Baat – Bile acid-CoA:amino acid N-acyltransferase in Rattus norvegicus

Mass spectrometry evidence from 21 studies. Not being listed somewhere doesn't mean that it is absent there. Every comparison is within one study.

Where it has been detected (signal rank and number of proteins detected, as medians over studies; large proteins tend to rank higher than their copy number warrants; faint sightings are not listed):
• primary hepatocytes; rank 48 of 2200 (1 study)
• liver; rank 57 of 3000 (14 studies, middle half 46 to 89)
• liver microtissues; rank 140 of 880 (1 study)
• kidney tubules; rank 2200 of 5900 (1 study)
• glomerulus; rank 3200 of 6200 (1 study)
• INS-1 cells; rank 3100 of 5000 (1 study)
• kidney; rank 3800 of 7300 (3 studies, 3200 to 5300)

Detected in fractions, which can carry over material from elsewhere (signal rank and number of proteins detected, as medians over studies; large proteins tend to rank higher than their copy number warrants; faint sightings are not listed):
• primary hepatocytes, culture medium; rank 52 of 720 (1 study)
• liver, microsomes; rank 280 of 5400 (1 study)

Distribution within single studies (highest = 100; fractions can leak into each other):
• liver 100, kidney 1

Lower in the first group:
• ZSF1 obese HFpEF vs WKY control [liver of rats]: 1.6-fold (n=5)

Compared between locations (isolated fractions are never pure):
• brain vs liver [Rattus norvegicus]: quantified only in liver (n=3)
• kidney vs liver [Rattus norvegicus]: 67-fold lower (n=3)
• liver vs brain [Rattus norvegicus]: quantified only in liver (n=8, technical repeats)
• testis vs liver, both fresh frozen [Rattus norvegicus]: quantified only in liver frozen (n=4)